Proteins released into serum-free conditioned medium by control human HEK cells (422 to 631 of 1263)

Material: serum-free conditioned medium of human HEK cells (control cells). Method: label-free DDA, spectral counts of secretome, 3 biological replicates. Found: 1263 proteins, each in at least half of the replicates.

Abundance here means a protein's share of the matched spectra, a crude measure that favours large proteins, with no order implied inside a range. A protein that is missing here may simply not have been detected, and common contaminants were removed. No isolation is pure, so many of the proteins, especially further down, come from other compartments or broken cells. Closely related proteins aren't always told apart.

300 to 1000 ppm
gene name	protein id	description	annotated in
AAMP	Q13685	Angio-associated migratory cell protein	cell membrane and cytoplasm
ABHD14A	Q9BUJ0	Protein ABHD14A	cytoplasm and membrane
ACAT2	Q9BWD1	Acetyl-CoA acetyltransferase, cytosolic	cytoplasm and cytosol
ACTA2/ACTG2/ACTC1/…	P62736	Actin, aortic smooth muscle	cytoplasm and cytoskeleton
ACTR3/ACTR3C/ACTR3B	P61158	Actin-related protein 3	cytoplasm and cytoskeleton
ADAM15	Q13444	Disintegrin and metalloproteinase domain-containing protein 15	endomembrane system and cell junction
ADGRG6	Q86SQ4	Adhesion G-protein coupled receptor G6	cell membrane
ADGRL2	O95490	Adhesion G protein-coupled receptor L2	postsynaptic cell membrane
ADSL	P30566	Adenylosuccinate lyase	
AKR1A1	P14550	Aldo-keto reductase family 1 member A1	cytoplasm and cytosol
ALDH9A1	P49189	4-trimethylaminobutyraldehyde dehydrogenase	cytoplasm and cytosol
ANP32B	Q92688	Acidic leucine-rich nuclear phosphoprotein 32 family member B	nucleus and cytoplasm
ANP32E	Q9BTT0	Acidic leucine-rich nuclear phosphoprotein 32 family member E	cytoplasm and nucleus
AP2B1	P63010	AP-2 complex subunit beta	cell membrane and membrane
APEH	P13798	Acylamino-acid-releasing enzyme	cytoplasm
API5	Q9BZZ5	Apoptosis inhibitor 5	nucleus and cytoplasm
ARPC2	O15144	Actin-related protein 2/3 complex subunit 2	cytoplasm and cytoskeleton
ASAH1	Q13510	Acid ceramidase	lysosome and secreted
B3GNT2	Q9NY97	N-acetyllactosaminide beta-1,3-N-acetylglucosaminyltransferase 2	Golgi
BMP1	P13497	Bone morphogenetic protein 1	Golgi and secreted
CAB39L/CAB39	Q9H9S4	Calcium-binding protein 39-like	
CACYBP	Q9HB71	Calcyclin-binding protein	nucleus and cytoplasm
CAD	P27708	Multifunctional protein CAD	cytoplasm and nucleus
CADM1	Q9BY67	Cell adhesion molecule 1	cell membrane and synapse
CBX3	Q13185	Chromobox protein homolog 3	nucleus
CCT6A/CCT6B	P40227	T-complex protein 1 subunit zeta	cytoplasm
CD276	Q5ZPR3	CD276 antigen	membrane
CELSR2	Q9HCU4	Cadherin EGF LAG seven-pass G-type receptor 2	cell membrane
CFI	P05156	Complement factor I	secreted and extracellular space
CFL1	P23528	Cofilin-1	nucleus and cytoplasm
CHPF	Q8IZ52	Chondroitin sulfate synthase 2	Golgi and cytoplasm
CHRDL1	Q9BU40	Chordin-like protein 1	secreted
CHST10	O43529	Carbohydrate sulfotransferase 10	Golgi
CHST3	Q7LGC8	Carbohydrate sulfotransferase 3	Golgi
CILP2	Q8IUL8	Cartilage intermediate layer protein 2	secreted and extracellular space
CKMT1A/CKMT2/CSNK2A2	P12532	Creatine kinase U-type, mitochondrial	mitochondrion
CMBL	Q96DG6	Carboxymethylenebutenolidase homolog	cytoplasm and cytosol
CMPK1	P30085	UMP-CMP kinase	nucleus and cytoplasm
CNDP2	Q96KP4	Cytosolic non-specific dipeptidase	cytoplasm
COL14A1	Q05707	Collagen alpha-1(XIV) chain	secreted and extracellular space
COL1A2	P08123	Collagen alpha-2(I) chain	secreted and extracellular space
COL2A1	P02458	Collagen alpha-1(II) chain	secreted and extracellular space
COL6A2	P12110	Collagen alpha-2(VI) chain	secreted and extracellular space
COPB2	P35606	Coatomer subunit beta'	cytoplasm and cytosol
COPE	O14579	Coatomer subunit epsilon	cytoplasm and Golgi
CORO6/CORO1C	Q6QEF8	Coronin-6	
CPOX	P36551	Oxygen-dependent coproporphyrinogen-III oxidase, mitochondrial	mitochondrion
CPXM1	Q96SM3	Probable carboxypeptidase X1	secreted
CREG1	O75629	Protein CREG1	secreted
CRTAC1	Q9NQ79	Cartilage acidic protein 1	secreted and extracellular space
CTH	P32929	Cystathionine gamma-lyase	cytoplasm
CTPS1/CTPS2	P17812	CTP synthase 1	cytoplasm and cytosol
CYRIA/CYRIB	Q9H0Q0	CYFIP-related Rac1 interactor A	membrane
DCTPP1	Q9H773	dCTP pyrophosphatase 1	mitochondrion and nucleus
DDAH1	O94760	N(G),N(G)-dimethylarginine dimethylaminohydrolase 1	
DLD	P09622	Dihydrolipoyl dehydrogenase, mitochondrial	mitochondrion and nucleus
DNASE2	O00115	Deoxyribonuclease-2-alpha	lysosome
DPP3	Q9NY33	Dipeptidyl peptidase 3	cytoplasm and cytosol
ECI1	P42126	Enoyl-CoA delta isomerase 1, mitochondrial	mitochondrion
EEF1B2	P24534	Elongation factor 1-beta	
EFNA5	P52803	Ephrin-A5	cell membrane and membrane
EIF3K	Q9UBQ5	Eukaryotic translation initiation factor 3 subunit K	nucleus and cytoplasm
EIF4A2	Q14240	Eukaryotic initiation factor 4A-II	
EIF4G3/EIF4G1	O43432	Eukaryotic translation initiation factor 4 gamma 3	
EIF5A/EIF5AL1/EIF5A2	P63241	Eukaryotic translation initiation factor 5A-1	cytoplasm and nucleus
EIF5B	O60841	Eukaryotic translation initiation factor 5B	cytoplasm
ENOPH1	Q9UHY7	Enolase-phosphatase E1	cytoplasm and nucleus
EPHA4	P54764	Ephrin type-A receptor 4	cell membrane and cell projection
EPRS1	P07814	Bifunctional glutamate/proline--tRNA ligase	cytoplasm and cytosol
ERH	P84090	Enhancer of rudimentary homolog	nucleus
ERO1B/ERO1A	Q86YB8	ERO1-like protein beta	endoplasmic reticulum
ERP29	P30040	Endoplasmic reticulum resident protein 29	endoplasmic reticulum and melanosome
ERVMER34-1	Q9H9K5	Endogenous retroviral envelope protein HEMO	cell membrane and secreted
EXOSC2	Q13868	Exosome complex component RRP4	cytoplasm and nucleus
FBLN5	Q9UBX5	Fibulin-5	secreted and extracellular space
FH	P07954	Fumarate hydratase, mitochondrial	mitochondrion and cytoplasm
FKBP10	Q96AY3	Peptidyl-prolyl cis-trans isomerase FKBP10	endoplasmic reticulum
FMOD	Q06828	Fibromodulin	secreted and extracellular space
GALNT6	Q8NCL4	Polypeptide N-acetylgalactosaminyltransferase 6	Golgi
GALNTL6/GALNT10	Q49A17	Polypeptide N-acetylgalactosaminyltransferase-like 6	Golgi
GBA1	P04062	Lysosomal acid glucosylceramidase	lysosome
GCNT1	Q02742	Beta-1,3-galactosyl-O-glycosyl-glycoprotein beta-1,6-N-acetylglucosaminyltransferase	Golgi
GGCT	O75223	Gamma-glutamylcyclotransferase	
GLG1	Q92896	Golgi apparatus protein 1	Golgi and cytoplasm
GLRX3	O76003	Glutaredoxin-3	cytoplasm and cytosol
GMPS	P49915	GMP synthase [glutamine-hydrolyzing]	cytoplasm and cytosol
GPHN	Q9NQX3	Gephyrin	postsynaptic cell membrane and cell membrane
GSS	P48637	Glutathione synthetase	
H1-2	P16403	Histone H1.2	nucleus and chromosome
H2AZ1/H2AZ2	P0C0S5	Histone H2A.Z	nucleus and chromosome
HAPLN4/HAPLN3	Q86UW8	Hyaluronan and proteoglycan link protein 4	secreted and extracellular space
HLA-C/HLA-F	P10321	HLA class I histocompatibility antigen, C alpha chain	cell membrane and endoplasmic reticulum
HMGB1P1/HMGB1	B2RPK0	High mobility group protein B1-like 1	nucleus and chromosome
HMGN5	P82970	High mobility group nucleosome-binding domain-containing protein 5	nucleus
HNRNPAB	Q99729	Heterogeneous nuclear ribonucleoprotein A/B	nucleus and cytoplasm
HNRNPD	Q14103	Heterogeneous nuclear ribonucleoprotein D0	nucleus and cytoplasm
HNRNPK	P61978	Heterogeneous nuclear ribonucleoprotein K	cytoplasm and nucleus
HNRNPL	P14866	Heterogeneous nuclear ribonucleoprotein L	nucleus and nucleoplasm
HNRNPR	O43390	Heterogeneous nuclear ribonucleoprotein R	nucleus and microsome
HNRNPU	Q00839	Heterogeneous nuclear ribonucleoprotein U	nucleus and chromosome
HS6ST2	Q96MM7	Heparan-sulfate 6-O-sulfotransferase 2	membrane
HSP90AB2P	Q58FF8	Putative heat shock protein HSP 90-beta 2	cytoplasm
HSPE1	P61604	10 kDa heat shock protein, mitochondrial	mitochondrion
HUWE1	Q7Z6Z7	E3 ubiquitin-protein ligase HUWE1	cytoplasm and nucleus
IFI30	P13284	Gamma-interferon-inducible lysosomal thiol reductase	secreted and lysosome
IGSF8	Q969P0	Immunoglobulin superfamily member 8	cell membrane
IMPDH2	P12268	Inosine-5'-monophosphate dehydrogenase 2	cytoplasm and nucleus
ITM2B	Q9Y287	Integral membrane protein 2B	Golgi and cell membrane
KARS1	Q15046	Lysine--tRNA ligase	cytoplasm and cytosol
KPNA4	O00629	Importin subunit alpha-3	cytoplasm and nucleus
LAMP2	P13473	Lysosome-associated membrane glycoprotein 2	lysosome and endosome membrane
LTBP1	Q14766	Latent-transforming growth factor beta-binding protein 1	secreted and extracellular space
LUC7L2	Q9Y383	Putative RNA-binding protein Luc7-like 2	nucleus and nucleoplasm
MANBA	O00462	Beta-mannosidase	lysosome
MAPK3/MAPK1/MAPK4/…	P27361	Mitogen-activated protein kinase 3	cytoplasm and nucleus
MAPRE1/MAPRE3	Q15691	Microtubule-associated protein RP/EB family member 1	cytoplasm and cytoskeleton
MAT2A/MAT1A	P31153	S-adenosylmethionine synthase isoform type-2	
MAT2B	Q9NZL9	Methionine adenosyltransferase 2 subunit beta	
ME1	P48163	NADP-dependent malic enzyme	cytoplasm
MEGF8	Q7Z7M0	Multiple epidermal growth factor-like domains protein 8	membrane
MET	P08581	Hepatocyte growth factor receptor	membrane and secreted
MFAP2	P55001	Microfibrillar-associated protein 2	secreted and extracellular space
MGAT2	Q10469	Alpha-1,6-mannosyl-glycoprotein 2-beta-N-acetylglucosaminyltransferase	Golgi
MGAT5	Q09328	Alpha-1,6-mannosylglycoprotein 6-beta-N-acetylglucosaminyltransferase A	Golgi and secreted
MIF	P14174	Macrophage migration inhibitory factor	secreted and cytoplasm
MRI1	Q9BV20	Methylthioribose-1-phosphate isomerase	nucleus and cytoplasm
MYH10	P35580	Myosin-10	cell projection and lamellipodium
NAA25	Q14CX7	N-alpha-acetyltransferase 25, NatB auxiliary subunit	cytoplasm
NAGA	P17050	Alpha-N-acetylgalactosaminidase	lysosome
NANS	Q9NR45	N-acetylneuraminate-9-phosphate synthase	
NAP1L4	Q99733	Nucleosome assembly protein 1-like 4	nucleus and cytoplasm
NCAM1	P13591	Neural cell adhesion molecule 1	cell membrane and secreted
NDNF	Q8TB73	Protein NDNF	secreted
NDRG1	Q92597	Protein NDRG1	cytoplasm and cytosol
NDST1/NDST4	P52848	Bifunctional heparan sulfate N-deacetylase/N-sulfotransferase 1	Golgi
NECTIN2	Q92692	Nectin-2	cell membrane
NICOL1	Q5BLP8	NELL2-interacting cell ontogeny regulator 1	secreted and cytoplasm
NPC2	P61916	NPC intracellular cholesterol transporter 2	secreted and endoplasmic reticulum
NRP2	O60462	Neuropilin-2	membrane and secreted
NUDT5	Q9UKK9	ADP-sugar pyrophosphatase	nucleus
OAF	Q86UD1	Out at first protein homolog	
OSMR	Q99650	Oncostatin-M-specific receptor subunit beta	membrane
P3H1/P3H2	Q32P28	Prolyl 3-hydroxylase 1	endoplasmic reticulum and secreted
PABPC1/PABPC1L/PABPC3	P11940	Polyadenylate-binding protein 1	cytoplasm and stress granule
PAFAH1B1	P43034	Platelet-activating factor acetylhydrolase IB subunit beta	cytoplasm and cytoskeleton
PARK7	Q99497	Parkinson disease protein 7	cell membrane and cytoplasm
PCDHGC3	Q9UN70	Protocadherin gamma-C3	cell membrane
PDGFRL	Q15198	Platelet-derived growth factor receptor-like protein	secreted
PEBP1	P30086	Phosphatidylethanolamine-binding protein 1	cytoplasm
PGRMC1	O00264	Membrane-associated progesterone receptor component 1	microsome membrane and smooth endoplasmic reticulum membrane
PLA2G15	Q8NCC3	Lysosomal phospholipase A and acyltransferase	lysosome and secreted
PODXL2	Q9NZ53	Podocalyxin-like protein 2	membrane
POFUT1	Q9H488	GDP-fucose protein O-fucosyltransferase 1	endoplasmic reticulum
PPM1G	O15355	Protein phosphatase 1G	cytoplasm and membrane
PPP1CA	P62136	Serine/threonine-protein phosphatase PP1-alpha catalytic subunit	cytoplasm and nucleus
PPP1R7	Q15435	Protein phosphatase 1 regulatory subunit 7	nucleus
PPP2R2A/PPP2R2B/PPP2R2D/…	P63151	Serine/threonine-protein phosphatase 2A 55 kDa regulatory subunit B alpha isoform	
PPP5C	P53041	Serine/threonine-protein phosphatase 5	nucleus and cytoplasm
PREP	P48147	Prolyl endopeptidase	cytoplasm
PRMT5	O14744	Protein arginine N-methyltransferase 5	cytoplasm and nucleus
PSMB4	P28070	Proteasome subunit beta type-4	cytoplasm and nucleus
PSMB6	P28072	Proteasome subunit beta type-6	cytoplasm and nucleus
PSME2	Q9UL46	Proteasome activator complex subunit 2	
PSME3	P61289	Proteasome activator complex subunit 3	nucleus and cytoplasm
PTGES3	Q15185	Prostaglandin E synthase 3	cytoplasm
PTPA	Q15257	Serine/threonine-protein phosphatase 2A activator	cytoplasm and nucleus
RAD23A	P54725	UV excision repair protein RAD23 homolog A	nucleus
RAD23B	P54727	UV excision repair protein RAD23 homolog B	nucleus and cytoplasm
RANBP1	P43487	Ran-specific GTPase-activating protein	
RARS1	P54136	Arginine--tRNA ligase, cytoplasmic	cytoplasm and cytosol
RBM8A	Q9Y5S9	RNA-binding protein 8A	nucleus and cytoplasm
RHOC/RHOA	P08134	Rho-related GTP-binding protein RhoC	cell membrane and cleavage furrow
RPL6	Q02878	Large ribosomal subunit protein eL6	cytoplasm and cytosol
RPL7	P18124	Large ribosomal subunit protein uL30	cytoplasm
RPLP1	P05386	Large ribosomal subunit protein P1	
RPS12	P25398	Small ribosomal subunit protein eS12	cytoplasm and nucleus
SCRN1	Q12765	Secernin-1	cytoplasm
SEMA3G	Q9NS98	Semaphorin-3G	secreted
SEMA4B	Q9NPR2	Semaphorin-4B	membrane
SEPHS1	P49903	Selenide, water dikinase 1	cell membrane and nucleus
SEPTIN8/SEPTIN11/SEPTIN10	Q92599	Septin-8	cytoplasm and cytoskeleton
SERPING1	P05155	Plasma protease C1 inhibitor	secreted
SEZ6L2/SEZ6L	Q6UXD5	Seizure 6-like protein 2	cell membrane and endoplasmic reticulum
SIAE	Q9HAT2	Sialate O-acetylesterase	lysosome and cytoplasm
SKP1	P63208	S-phase kinase-associated protein 1	
SMS	P52788	Spermine synthase	
SND1	Q7KZF4	Staphylococcal nuclease domain-containing protein 1	cytoplasm and nucleus
SNRPB/SNRPN	P14678	Small nuclear ribonucleoprotein-associated proteins B and B'	cytoplasm and cytosol
SRRM2	Q9UQ35	Serine/arginine repetitive matrix protein 2	nucleus
ST13/ST13P4/ST13P5	P50502	Hsc70-interacting protein	cytoplasm
TALDO1	P37837	Transaldolase	nucleus and cytoplasm
TFPI	P10646	Tissue factor pathway inhibitor	secreted and microsome membrane
TOR1AIP2	Q8NFQ8	Torsin-1A-interacting protein 2	endoplasmic reticulum and nucleus
TSNAX	Q99598	Translin-associated protein X	cytoplasm and perinuclear region
TUBB8B/TUBB	A6NNZ2	Tubulin beta 8B	cytoplasm and cytoskeleton
TXNDC12	O95881	Thioredoxin domain-containing protein 12	endoplasmic reticulum
U2AF1/U2AF1L4	Q01081	Splicing factor U2AF 35 kDa subunit	nucleus
U2AF2	P26368	Splicing factor U2AF 65 kDa subunit	nucleus
UBB/UBC/RPS27A/…	P0CG47	Polyubiquitin-B	cytoplasm and nucleus
UBE2K	P61086	Ubiquitin-conjugating enzyme E2 K	cytoplasm
UCHL3	P15374	Ubiquitin carboxyl-terminal hydrolase isozyme L3	cytoplasm
USP14	P54578	Ubiquitin carboxyl-terminal hydrolase 14	cytoplasm and cell membrane
VBP1	P61758	Prefoldin subunit 3	cytoplasm and nucleus
WARS1	P23381	Tryptophan--tRNA ligase, cytoplasmic	cytoplasm
WDR1	O75083	WD repeat-containing protein 1	cytoplasm and cytoskeleton
WDR12	Q9GZL7	Ribosome biogenesis protein WDR12	nucleus and nucleolus
WIF1	Q9Y5W5	Wnt inhibitory factor 1	secreted
YARS1	P54577	Tyrosine--tRNA ligase, cytoplasmic	cytoplasm and nucleus
YBX1/YBX2	P67809	Y-box-binding protein 1	cytoplasm and nucleus
YWHAH	Q04917	14-3-3 protein eta	